**Coiled-coil domain-containing protein 80 (Ccdc80) in Cricetulus griseus [G3H092]**

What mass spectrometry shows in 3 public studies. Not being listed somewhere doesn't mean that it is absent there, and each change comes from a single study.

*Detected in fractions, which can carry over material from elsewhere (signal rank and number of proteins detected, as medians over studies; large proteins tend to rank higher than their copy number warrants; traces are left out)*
CHO-K1 cells, culture medium  #16 of 100 (1 study)
CHO-K1 cells, extracellular vesicles  #27 of 280 (1 study)
CHO-K1 cells, microvesicles  #43 of 300 (1 study)
CHO cells, culture medium  #230 of 1400 (1 study)

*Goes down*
stationary phase (168 h) vs exponential growth phase (96 h), in non-antibody-producing CHO-K1GS cells grown in shake-flask culture: 3-fold (n=4)

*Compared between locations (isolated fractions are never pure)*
small extracellular vesicles vs microvesicles, late death phase, in Cricetulus griseus CHO-K1 cells: 4.9-fold higher (n=2)